== Y-box-binding protein 1 (YBX1), Bos taurus ==

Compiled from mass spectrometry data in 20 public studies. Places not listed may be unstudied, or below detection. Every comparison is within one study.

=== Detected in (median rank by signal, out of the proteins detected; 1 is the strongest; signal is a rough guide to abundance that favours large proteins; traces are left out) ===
* granulosa cells  no. 140 of 4100 (1 study)
* cumulus cells  no. 160 of 2100 (1 study)
* testis  no. 270 of 4400 (1 study)
* blastocyst  no. 220 of 2200 (2 studies, 200 to 240)
* corpus luteum  no. 200 of 1700 (1 study)
* endometrial epithelial cells  no. 390 of 1700 (1 study)
* rumen epithelium  no. 620 of 3000 (1 study)
* myoblasts  no. 800 of 4800 (1 study)
* kidney  no. 1000 of 5200 (1 study)
* anterior pituitary  no. 900 of 3800 (1 study)
* oocytes  no. 370 of 560 (1 study)
* peripheral blood lymphocytes  no. 720 of 1900 (1 study)
* 8-12 cell embryo  no. 890 of 1600 (1 study)
* submandibular gland  no. 1300 of 3100 (1 study)
* arcuate nucleus  no. 1500 of 4300 (1 study)
* 4-6 cell embryo  no. 1000 of 1600 (1 study)
* embryo  no. 1100 of 1700 (1 study)
* MDBK cells  no. 1700 of 3100 (1 study)
* MDBK cells (Bos taurus with Caprine alphaherpesvirus 1)  no. 1900 of 3100 (1 study)

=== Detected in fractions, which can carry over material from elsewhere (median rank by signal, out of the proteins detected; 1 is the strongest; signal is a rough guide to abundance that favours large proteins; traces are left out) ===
* uterine fluid, extracellular vesicles  no. 140 of 1200 (1 study)

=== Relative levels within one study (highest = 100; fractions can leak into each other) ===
* blastocyst 100, 8-12 cell embryo 19, 4-6 cell embryo 15

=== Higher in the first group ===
* injury plus cytokines vs untreated, in culture medium of knee articular cartilage explants from 1-2-week-old calves: 2× (n=3)
* blastocyst vs 8-12 cell stage, in pools of 4 in vivo-developed embryos from Holstein donor cows: 5.8× (n=4)

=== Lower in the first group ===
* estrous cycle day 8-12 vs day 5-7, in corpus luteum of German Fleckvieh dairy cows: 1.7× (n=8)
* pregnancy month >7 vs month 1-2, in corpus luteum of German Fleckvieh dairy cows: 1.8× (n=8)
* conventional differentiation medium vs undifferentiated myoblasts in myoblast medium, in primary bovine myoblast lines derived from skeletal muscle and expanded in culture: 2.1× (n=2)

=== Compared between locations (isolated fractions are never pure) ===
* outer cortex region 1 vs outer cortex region 2, in insoluble fraction of lens cortex fiber cells from bovine lenses: 2.9× higher (n=4)